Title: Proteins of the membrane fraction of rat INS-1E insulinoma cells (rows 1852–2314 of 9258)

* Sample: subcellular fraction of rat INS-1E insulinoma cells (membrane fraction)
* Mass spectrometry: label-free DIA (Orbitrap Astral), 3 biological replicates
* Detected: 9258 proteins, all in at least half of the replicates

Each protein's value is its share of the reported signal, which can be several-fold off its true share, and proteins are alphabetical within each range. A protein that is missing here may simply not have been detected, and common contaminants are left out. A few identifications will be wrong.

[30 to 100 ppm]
gene	name
Abca2	ATP-binding cassette sub-family A member 2
Abcb8	Mitochondrial potassium channel ATP-binding subunit
Abcc3	ATP-binding cassette sub-family C member 3
Abce1	ATP binding cassette subfamily E member 1
Adrm1	Proteasomal ubiquitin receptor ADRM1
Aff4	ALF transcription elongation factor 4
Agps	Alkylglycerone-phosphate synthase
Ahcyl1	Adenosylhomocysteinase-like 1
Ahcyl2	Adenosylhomocysteinase-like 2
Aimp1	Aminoacyl tRNA synthetase complex-interacting multifunctional protein 1
Aldh5a1	Succinate-semialdehyde dehydrogenase, mitochondrial
Aldh6a1	Methylmalonate-semialdehyde/malonate-semialdehyde dehydrogenase [acylating], mitochondrial
Alg8	Alpha-1,3-glucosyltransferase
Alkbh5	RNA demethylase ALKBH5
Anapc1	Anaphase promoting complex subunit 1
Ank3	Ankyrin 3
Ankle2	Ankyrin repeat and LEM domain-containing protein 2
Ankrd17	Ankyrin repeat domain-containing protein 17
Anxa6	Annexin
Ap3s1	Adaptor related protein complex 3 subunit sigma 1
Apc	APC regulator of WNT signaling pathway
Arfgef3	ARFGEF family member 3
Ascc2	Activating signal cointegrator 1 complex subunit 2
Ash2l	ASH2 like histone lysine methyltransferase complex subunit
Atad2b	ATPase family, AAA domain containing 2B
Atf1	Activating transcription factor 1
Atf6	Cyclic AMP-dependent transcription factor ATF-6 alpha
Atf6b	Activating transcription factor 6 beta
Atp2c2	Calcium-transporting ATPase type 2C member 2
Atp6v0a2	V-type proton ATPase subunit a
Atp6v1c1	V-type proton ATPase subunit C 1
Atp8a1	Phospholipid-transporting ATPase
B3galnt1	UDP-GalNAc:beta-1,3-N-acetylgalactosaminyltransferase 1
B3galt2	Hexosyltransferase
B3gnt3	Hexosyltransferase
Bacc1	Similar to human chromosome 17 open reading frame 49
Bag3	BAG family molecular chaperone regulator 3
Bbs1	Bardet-Biedl syndrome 1
Bckdha	2-oxoisovalerate dehydrogenase subunit alpha, mitochondrial
Bckdhb	2-oxoisovalerate dehydrogenase subunit beta, mitochondrial
Bcl2l1	Bcl-2-like protein 1
Bcl7a	B-cell CLL/lymphoma 7 protein family member A
Bloc1s6	Biogenesis of lysosome-related organelles complex 1 subunit 6
Bltp1	Bridge-like lipid transfer protein family member 1
Bnip1	Vesicle transport protein SEC20
Bptf	Bromodomain PHD finger transcription factor
Brcc3	Lys-63-specific deubiquitinase BRCC36
C9h6orf132	Similar to human chromosome 6 open reading frame 132
Cabin1	Calcineurin-binding protein cabin-1
Calm1/Calm2/Calm3	Calmodulin-1
Camlg	Guided entry of tail-anchored proteins factor CAMLG
Cand1	Cullin-associated NEDD8-dissociated protein 1
Card19	Caspase recruitment domain-containing protein 19
Cat	Catalase
Cbx5	Cbx5 protein
Ccnt1	Cyclin-T1
Cdk9	Cyclin-dependent kinase 9
Chchd6	MICOS complex subunit Mic25
Chid1	Chitinase domain-containing protein 1
Chlsn	Cholesin
Clcc1	Chloride channel CLIC-like protein 1
Cltb	Clathrin light chain B
Cnot11	CCR4-NOT transcription complex subunit 11
Cnot7	poly(A)-specific ribonuclease
Cnpy4	Canopy FGF signaling regulator 4
Cntfr	Ciliary neurotrophic factor receptor subunit alpha
Commd3	COMM domain-containing protein 3
Coq6	Ubiquinone biosynthesis monooxygenase COQ6, mitochondrial
Coq8b	Atypical kinase COQ8B, mitochondrial
Cox5b	Cytochrome c oxidase subunit 5B, mitochondrial
Cox7c	Cytochrome c oxidase subunit 7C, mitochondrial
Cpox	Oxygen-dependent coproporphyrinogen-III oxidase, mitochondrial
Cpsf3	Cleavage and polyadenylation specificity factor subunit 3
Cpt1a	Carnitine O-palmitoyltransferase 1, liver isoform
Cpt1c	Palmitoyl thioesterase CPT1C
Csnk1g2	Casein kinase I isoform gamma-2
Csnk2b	Casein kinase II subunit beta
Csrp2	Cysteine and glycine-rich protein 2
Cwf19l1	CWF19-like protein 1
Cxadrl1	Coxsackie virus and adenovirus receptor-like 1
Cyb5b	Cytochrome b5 type B
Cyfip2	Cytoplasmic FMR1-interacting protein
D2hgdh	D-2-hydroxyglutarate dehydrogenase, mitochondrial
Dars2	Aspartate--tRNA ligase, mitochondrial
Dctn2	Dynactin subunit 2
Ddb1	Damage-specific DNA binding protein 1
Ddx19a	RNA helicase
Ddx31	ATP-dependent RNA helicase
Ddx41	RNA helicase
Ddx50	RNA helicase
Dedd	Death effector domain-containing protein
Dennd10	DENN domain containing 10
Dennd11	DENN domain-containing protein 11
Dhrs1	Dehydrogenase/reductase SDR family member 1
Dhrs7b	Dehydrogenase/reductase SDR family member 7B
Dhx8	ATP-dependent RNA helicase DHX8
Dlg1	Disks large homolog 1
Dnaja2	DnaJ homolog subfamily A member 2
Dnajc25	DnaJ homolog subfamily C member 25
Dnajc8	DnaJ homolog subfamily C member 8
Dpf2	Double PHD fingers 2
Dus3l	tRNA-dihydrouridine(47) synthase [NAD(P)(+)]-like
Dync1li1	Cytoplasmic dynein 1 light intermediate chain 1
Ece1	Endothelin-converting enzyme 1
Edc4	Enhancer of mRNA-decapping protein 4
Efcab14	EF-hand calcium binding domain 14
Eif1a	Eukaryotic translation initiation factor 4C
Eif1b	Eukaryotic translation initiation factor 1B
Eif2ak4	eIF-2-alpha kinase GCN2
Elac2	Zinc phosphodiesterase ELAC protein 2
Elapor2	Endosome-lysosome associated apoptosis and autophagy regulator family member 2
Eloc	Elongin-C
Emc10	ER membrane protein complex subunit 10
Emc6	ER membrane protein complex subunit 6
Emg1	18S rRNA (pseudouridine(1248)-N1)-methyltransferase
Eml4	Echinoderm microtubule-associated protein-like 4
Eml6	EMAP like 6
Endod1	Endonuclease domain containing 1
ENSRNOG00000068549	Non-histone chromosomal protein HMG-17
ENSRNOG00000069809	Uncharacterized protein
Ep400	E1A-binding protein p400
Epb41l3	Erythrocyte membrane protein band 4.1-like 3
Epdr1	Mammalian ependymin-related protein 1
Eprs1	Bifunctional glutamate/proline--tRNA ligase
Ergic3	Endoplasmic reticulum-Golgi intermediate compartment protein
Exd2	Exonuclease 3'-5' domain containing 2
Extl3	Exostosin-like glycosyltransferase 3
Fads6	Fatty acid desaturase 6
Fam169a	Family with sequence similarity 169, member A
Fam234a	Protein FAM234A
Fam8a1	Family with sequence similarity 8, member A1
Fbxo11	F-box only protein 11
Fhdc1	FH2 domain-containing protein 1
Fitm2	Fat storage-inducing transmembrane protein 2
Fiz1	FLT3-interacting zinc finger 1
Fkbp5	Peptidyl-prolyl cis-trans isomerase FKBP5
Foxj3	Forkhead box J3
Fubp1	Far upstream element-binding protein 1
Gadd45gip1	Large ribosomal subunit protein mL64
Galnt1	Polypeptide N-acetylgalactosaminyltransferase 1
Gas6	Growth arrest-specific protein 6
Gba2	Non-lysosomal glucosylceramidase
Gdap1l1	Ganglioside-induced differentiation-associated protein 1-like 1
Ghitm	Growth hormone-inducible transmembrane protein
Gigyf2	GRB10 interacting GYF protein 2
Gkap1	G kinase-anchoring protein 1
Glb1l2	Beta-galactosidase
Gnaz	Guanine nucleotide-binding protein G(z) subunit alpha
Golph3	Golgi phosphoprotein 3
Golt1b	Golgi transport 1B
Gorab	RAB6-interacting golgin
Gosr1	Golgi SNAP receptor complex member 1
Gpkow	G-patch domain and KOW motifs-containing protein
Grn	Granulin precursor
Gse1	Gse1 coiled-coil protein
Gtf2f2	General transcription factor IIF subunit 2
Gtf3c2	General transcription factor 3C polypeptide 2
Gtf3c3	General transcription factor IIIC subunit 3
Gtf3c4	General transcription factor IIIC subunit 4
Gtpbp4	Nucleolar GTP-binding protein 1
Guk1	Guanylate kinase
Gusb	Beta-glucuronidase
H1-0	Histone H1.0
H2bc18	Histone H3
Hacd2	Very-long-chain (3R)-3-hydroxyacyl-CoA dehydratase
Hacl1	2-hydroxyacyl-CoA lyase
Hdhd5	Haloacid dehalogenase like hydrolase domain containing 5
Hectd4	HECT domain E3 ubiquitin protein ligase 4
Hepacam2	HEPACAM family member 2
Herc2	E3 ubiquitin-protein ligase HERC2
Hip1	Huntingtin interacting protein 1
Hmgn3	High mobility group nucleosome-binding domain-containing protein 3
Hpse	Heparanase
Hs2st1	Heparan sulfate 2-O-sulfotransferase 1
Hsdl1	Inactive hydroxysteroid dehydrogenase-like protein 1
Hspa14	Heat shock 70 kDa protein 14
Iars1	Isoleucine--tRNA ligase, cytoplasmic
Idi1	Isopentenyl-diphosphate Delta-isomerase 1
Ift122	Intraflagellar transport protein 122 homolog
Igf1r	Insulin-like growth factor 1 receptor
Ints5	Integrator complex subunit 5
Ints6	Integrator complex subunit 6
Ipo7	Importin 7
Isca1	Iron-sulfur cluster assembly 1 homolog, mitochondrial
Iws1	Interacts with SUPT6H, CTD assembly factor 1
Khdrbs3	KH RNA binding domain containing, signal transduction associated 3
Kif5b	Kinesin-1 heavy chain
Kifc1	Kinesin-like protein KIFC1
Kin	DNA/RNA-binding protein KIN17
Lars1	Leucine--tRNA ligase, cytoplasmic
Lemd3	Inner nuclear membrane protein Man1
Leng8	Leukocyte receptor cluster member 8
Leo1	RNA polymerase-associated protein LEO1
Llgl2	LLGL scribble cell polarity complex component 2
Lman2l	Lectin, mannose-binding 2-like
Lmna	Lamin A/C
Lpcat2	Lysophosphatidylcholine acyltransferase 2
Lrba	Lipopolysaccharide-responsive and beige-like anchor protein
Lrig2	Leucine-rich repeats and immunoglobulin-like domains protein 2
Lrp1	Prolow-density lipoprotein receptor-related protein 1
Lsm4	U6 snRNA-associated Sm-like protein LSm4
Magoh	Protein mago nashi homolog
Maip1	m-AAA protease-interacting protein 1, mitochondrial
Map4	Microtubule-associated protein
Map4k4	non-specific serine/threonine protein kinase
Mars1	Methionine--tRNA ligase, cytoplasmic
Mast4	non-specific serine/threonine protein kinase
Mavs	Mitochondrial antiviral-signaling protein
Mbd2	Methyl-CpG binding domain protein 2
Mblac2	Acyl-coenzyme A thioesterase MBLAC2
Mbnl2	Muscleblind-like splicing regulator 2
Mcat	Malonyl-CoA-acyl carrier protein transacylase
Mcm3	DNA replication licensing factor MCM3
Mcm4	DNA replication licensing factor MCM4
Mcm6	DNA replication licensing factor MCM6
Mcoln1	Mucolipin TRP cation channel 1
Med14	Mediator of RNA polymerase II transcription subunit 14
Med19	Mediator of RNA polymerase II transcription subunit 19
Med23	Mediator of RNA polymerase II transcription subunit 23
Met	Hepatocyte growth factor receptor
Mettl18	Histidine protein methyltransferase 1 homolog
Mfn1	Mitofusin 1
Morf4l2	Mortality factor 4-like protein 2
Mospd2	Motile sperm domain-containing protein 2
Mpp7	MAGUK p55 subfamily member 7
Mrpl16	Large ribosomal subunit protein uL16m
Mrpl18	Large ribosomal subunit protein uL18m
Mrpl19	Large ribosomal subunit protein bL19m
Mrpl22	Large ribosomal subunit protein uL22m
Mrpl32	Large ribosomal subunit protein bL32m
Mrpl33	Large ribosomal subunit protein bL33m
Mrpl37	Large ribosomal subunit protein mL37
Mrpl44	Large ribosomal subunit protein mL44
Mrpl55	Mitochondrial ribosomal protein L55
Mrpl57	Mitochondrial ribosomal protein L57
Mrpl58	Large ribosomal subunit protein mL62
Mrps11	Mitochondrial ribosomal protein S11
Mrps15	Small ribosomal subunit protein uS15m
Mrps18b	Small ribosomal subunit protein mS40
Mrps28	LRRGT00031
Mtch1	Mitochondrial carrier homolog 1
Mtif2	Translation initiation factor IF-2, mitochondrial
Mtpap	Mitochondrial poly(A) polymerase
Mtx1	Metaxin-1
Mtx2	Metaxin-2
Muc13	Mucin-13
Mug2	Murinoglobulin 2
Myt1	Myelin transcription factor 1
Naglu	Alpha-N-acetylglucosaminidase
Nap1l4	Nucleosome assembly protein 1-like 4
Nat10	RNA cytidine acetyltransferase
Nckap1	Nck-associated protein 1
Ncor2	Nuclear receptor co-repressor 2
Ncstn	Nicastrin
Ndc1	Nucleoporin NDC1
Ndrg3	Protein NDRG3-like
Ndufb8	NADH dehydrogenase [ubiquinone] 1 beta subcomplex subunit 8, mitochondrial
Ndufs8	NADH dehydrogenase [ubiquinone] iron-sulfur protein 8, mitochondrial
Nelfe	Negative elongation factor E
Nfxl1	Nuclear transcription factor, X-box binding-like 1
Nipbl	Nipped-B protein
Nlrx1	NLR family member X1
Nnat	Neuronatin
Nop16	Nucleolar protein 16
Nop56	Nucleolar protein 56
Nptn	Neuroplastin
Nsmce4a	Non-structural maintenance of chromosomes element 4
Nsun5	28S rRNA (cytosine-C(5))-methyltransferase
Nt5c3a	5'-nucleotidase
Nucks1	Nuclear ubiquitous casein and cyclin-dependent kinase substrate 1
Olfm1	Noelin
Orc5	Origin recognition complex subunit 5
Ormdl2	ORMDL sphingolipid biosynthesis regulator 2
Oxsm	3-oxoacyl-[acyl-carrier-protein] synthase, mitochondrial
Paf1	RNA polymerase II-associated factor 1 homolog
Pafah1b1	Platelet-activating factor acetylhydrolase IB subunit alpha
Pals2	Protein associated with LIN7 2, MAGUK p55 family member
Pbrm1	Polybromo 1
Pcid2	PCI domain-containing protein 2
Pdcd4	Programmed cell death protein 4
Pdp2	[Pyruvate dehydrogenase [acetyl-transferring]]-phosphatase 2, mitochondrial
Pdpr	Pyruvate dehydrogenase phosphatase regulatory subunit, mitochondrial
Pdxdc1	Pyridoxal-dependent decarboxylase domain-containing protein 1
Pdzd8	PDZ domain-containing protein 8
Pelp1	Proline-, glutamic acid- and leucine-rich protein 1
Pex16	Peroxisomal membrane protein PEX16
Pfkl	ATP-dependent 6-phosphofructokinase, liver type
Pgs1	CDP-diacylglycerol--glycerol-3-phosphate 3-phosphatidyltransferase
Phc1	Polyhomeotic homolog 1
Phf2	Lysine-specific demethylase PHF2
Pigm	GPI alpha-1,4-mannosyltransferase I, catalytic subunit
Pigw	Glucosaminyl-phosphatidylinositol-acyltransferase PIGW
Pik3r4	Phosphoinositide 3-kinase regulatory subunit 4
Plrg1	Pleiotropic regulator 1
Pola1	DNA polymerase
Polr1c	DNA-directed RNA polymerases I and III subunit RPAC1
Polr2a	DNA-directed RNA polymerase subunit
Polr2d	RNA polymerase II subunit D
Pon2	Serum paraoxonase/arylesterase 2
Ppp1cc	Serine/threonine-protein phosphatase PP1-gamma catalytic subunit
Ppp1r10	Serine/threonine-protein phosphatase 1 regulatory subunit 10
Ppp1r12a	Protein phosphatase 1 regulatory subunit 12A
Ppp2ca	Serine/threonine-protein phosphatase 2A catalytic subunit alpha isoform
Ppp4c	Serine/threonine-protein phosphatase
Pqbp1	Polyglutamine-binding protein 1
Prdx1l1	Peroxiredoxin-1
Prkag1	5'-AMP-activated protein kinase subunit gamma-1
Prkar2a	cAMP-dependent protein kinase type II-alpha regulatory subunit
Prkdc	DNA-dependent protein kinase catalytic subunit
Prpf3	U4/U6 small nuclear ribonucleoprotein Prp3
Prpf31	U4/U6 small nuclear ribonucleoprotein Prp31
Prpf4	U4/U6 small nuclear ribonucleoprotein Prp4
Prpf6	Pre-mRNA-processing factor 6
Prrc1	Protein PRRC1
Prrc2c	Proline-rich coiled-coil 2C
Prxl2a	Peroxiredoxin-like 2A
Psma5	Proteasome subunit alpha type
Psmb3	Proteasome subunit beta type-3
Psmd8	26S proteasome non-ATPase regulatory subunit 8
Ptbp2	Polypyrimidine tract-binding protein 2
Ptov1	Prostate tumor-overexpressed gene 1 protein homolog
Ptpn2	Tyrosine-protein phosphatase non-receptor type
Ptprz1	Receptor-type tyrosine-protein phosphatase zeta
Rab24	RAB24, member RAS oncogene family
Rab3gap2	RAB3 GTPase activating non-catalytic protein subunit 2
Rab4a	Ras-related protein Rab-4A
Rabl3	Rab-like protein 3
Rac3	Rac family small GTPase 3
Rai14	Ankycorbin
Raly	RALY heterogeneous nuclear ribonucleoprotein
Ranbp10	RAN binding protein 10
Rbm15	RNA binding motif protein 15
Rbm15b	Putative RNA-binding protein 15B
Rbm26	RNA binding motif protein 26
Rbm42	RNA-binding protein 42
Rbm8a	RNA-binding protein 8A
Rce1	CAAX prenyl protease 2
Rdh14	Retinol dehydrogenase 14
Reep3	Receptor expression-enhancing protein
Rfc2	Replication factor C subunit 2
Rfc3	Replication factor C subunit 3
Rnf112	RING finger protein 112
Rnf121	Ring finger protein 121
Rnf26	Ring finger protein 26
Rnf40	E3 ubiquitin-protein ligase BRE1B
Rnmt	mRNA cap guanine-N(7) methyltransferase
Rnps1	RNA-binding protein with serine-rich domain 1
Rph3al	Rabphilin 3A-like (without C2 domains)
Rragd	Ras-related GTP-binding protein
Rtn1	Reticulon
Ryr2	Ryanodine receptor 2
Safb	Scaffold attachment factor B
Safb2	Scaffold attachment factor B2
Sap130	Sin3A associated protein 130
Sardh	Sarcosine dehydrogenase, mitochondrial
Scaf4	SR-related CTD-associated factor 4
Scgn	Secretagogin
Scyl2	SCY1-like protein 2
Selenom	Selenoprotein M
Selenos	Selenoprotein S
Setd1a	[histone H3]-lysine(4) N-methyltransferase
Sf3b4	Splicing factor 3B subunit 4
Shoc2	Leucine-rich repeat protein SHOC-2
Sin3a	Paired amphipathic helix protein Sin3a
Slc12a7	Solute carrier family 12 member 7
Slc15a4	Solute carrier family 15 member 4
Slc16a10	Monocarboxylate transporter 10
Slc25a16	Solute carrier family 25 member 16
Slc25a25	Solute carrier family 25 member 25
Slc26a2	Sulfate transporter
Slc27a1	long-chain-fatty-acid--CoA ligase
Slc30a5	Zinc transporter
Slc30a7	Zinc transporter 7
Slc30a9	Proton-coupled zinc antiporter SLC30A9, mitochondrial
Slc38a2	Sodium-coupled neutral amino acid symporter 2
Slc38a3	Sodium-coupled neutral amino acid transporter 3
Slc38a4	Sodium-coupled neutral amino acid transporter 4
Slc4a2	Anion exchange protein
Slc66a3	Solute carrier family 66 member 3
Slc6a6	Sodium- and chloride-dependent taurine transporter
Slc7a1	High affinity cationic amino acid transporter 1
Slc8a1	Sodium/calcium exchanger 1
Smad5	Mothers against decapentaplegic homolog 5
Smarca2	SWI/SNF related, matrix associated, actin dependent regulator of chromatin, subfamily a, member 2
Smarcd2	SWI/SNF-related matrix-associated actin-dependent regulator of chromatin subfamily D member 2
Smndc1	Survival of motor neuron-related-splicing factor 30
Smpd1	Sphingomyelin phosphodiesterase
Smpd2	Sphingomyelin phosphodiesterase 2
Snap47	Synaptosomal-associated protein 47
Spats2	Spermatogenesis associated, serine-rich 2
Spryd4	SPRY domain-containing protein 4
Sptlc1	Serine palmitoyltransferase 1
Sqstm1	Sequestosome-1
Stau1	Double-stranded RNA-binding protein Staufen homolog 1
Stim2	Stromal interaction molecule 2
Strbp	Spermatid perinuclear RNA-binding protein
Strn	Striatin
Stx12	Syntaxin-12
Stx17	Syntaxin-17
Suco	SUN domain containing ossification factor
Sumo1	Small ubiquitin-related modifier 1
Svil	Supervillin
Sympk	Symplekin scaffold protein
Syngr1	Synaptogyrin-1
Synpo2	Synaptopodin-2
Tafazzin	Tafazzin family protein
Tap1	Antigen peptide transporter 1
Tapbp	TAP binding protein
Tcea1	Transcription elongation factor A protein 1
Tex10	Testis expressed 10
Tgoln2	Trans-golgi network protein 2
Thoc3	THO complex subunit 3
Timm13	Mitochondrial import inner membrane translocase subunit Tim13
Tm7sf2	Delta(14)-sterol reductase TM7SF2
Tm9sf1	Transmembrane 9 superfamily member 1
Tmco3	Transmembrane and coiled-coil domains 3
Tmed5	Transmembrane emp24 domain-containing protein 5
Tmem126a	Transmembrane protein 126A
Tmem163	Transmembrane protein 163
Tmem181	RGD1566403 protein
Tmem208	Transmembrane protein 208
Tmem214	Transmembrane protein 214
Tnks1bp1	Tankyrase 1 binding protein 1
Tollip	Toll-interacting protein
Tor1aip2	Torsin-1A-interacting protein 2
Tpm4	Tropomyosin alpha-4 chain
Tpp2	Tripeptidyl-peptidase 2
Trappc3	Trafficking protein particle complex subunit 3
Trip11	Thyroid hormone receptor interactor 11
Trmt6	tRNA (adenine(58)-N(1))-methyltransferase non-catalytic subunit TRM6
Trpm7	Transient receptor potential cation channel subfamily M member 7
Tsn	Translin
Tspan31	Tetraspanin-31
Tubg1	Tubulin gamma-1 chain
Txn2	Thioredoxin, mitochondrial
Ubac2	Ubiquitin-associated domain-containing protein 2
Uhrf2	E3 ubiquitin-protein ligase UHRF
Upf2	Regulator of nonsense transcripts 2
Uqcrb	Cytochrome b-c1 complex subunit 7
Usp29	Ubiquitin carboxyl-terminal hydrolase
Utrn	Utrophin
Uxs1	UDP-glucuronic acid decarboxylase 1
Vac14	Protein VAC14 homolog
Vezt	Vezatin
Vmp1	Vacuole membrane protein 1
Vps16	Vacuolar protein sorting-associated protein 16 homolog
Wdr18	WD repeat-containing protein 18
Xrcc1	DNA repair protein XRCC1
Ybx3	Y-box-binding protein 3
Yeats2	YEATS domain-containing protein 2
Yeats4	YEATS domain-containing protein 4
Yif1a	Protein YIF1
Ythdf1	YTH domain-containing family protein
Zbtb2	Zinc finger and BTB domain containing 2
Zbtb20	Zinc finger and BTB domain containing 20
Zc3h7b	Zinc finger CCCH-type containing 7B
Zdhhc17	Palmitoyltransferase ZDHHC17
Zfp512	Zinc finger protein 512
Zfp516	Zinc finger protein 516
Zfp638	Zinc finger protein 638
Zfp787	Zinc finger protein 787
Zfp827	Zinc finger protein 827
Znf740	Zinc finger protein 740